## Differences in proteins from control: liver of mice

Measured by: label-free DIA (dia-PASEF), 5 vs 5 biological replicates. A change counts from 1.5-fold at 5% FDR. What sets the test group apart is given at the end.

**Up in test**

| id | protein name | fold | same direction in |
| --- | --- | --- | --- |
| P01864 | Ig gamma-2A chain C region secreted form | 3.9x | 5/5 |
| Gstm3 | Glutathione S-transferase Mu 3 | 3.2x | 5/5 |
| Me1 | NADP-dependent malic enzyme | 2.4x | 5/5 |
| Csad | Cysteine sulfinic acid decarboxylase | 2.3x | 5/5 |
| Lpin1 | Phosphatidate phosphatase LPIN1 | 2.2x | 5/5 |

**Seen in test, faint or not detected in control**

| gene name | description | replicates detected |
| --- | --- | --- |
| Ly6d | Lymphocyte antigen 6D | 4/5 |
| Prxl2c | Peroxiredoxin-like 2C | 4/5 |
| Mogat1 | 2-acylglycerol O-acyltransferase 1 | 4/5 |
| Ano6 | Anoctamin-6 | 4/5 |

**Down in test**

| gene | protein name | fold | same direction in |
| --- | --- | --- | --- |
| Lipa | Lysosomal acid lipase/cholesteryl ester hydrolase | 2.3x | 5/5 |
| Naaa | N-acylethanolamine-hydrolyzing acid amidase | 2.1x | 5/5 |

What differed: with gut microbiota vs germ-free, both fed high linoleic safflower oil diet. Mice with a gut microbiota and germ-free mice were fed a diet whose fat came from high-linoleic safflower oil, which is rich in the omega-6 fatty acid linoleic acid. Their livers were compared to see which proteins depend on the presence of gut microbes.

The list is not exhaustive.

Colonized livers have more of the lipid-synthesis enzymes malic enzyme (Me1) and Mogat1, as well as IgG2a. Mogat1 was not detected in germ-free livers. Lysosomal acid lipase and Naaa are lower in colonized mice.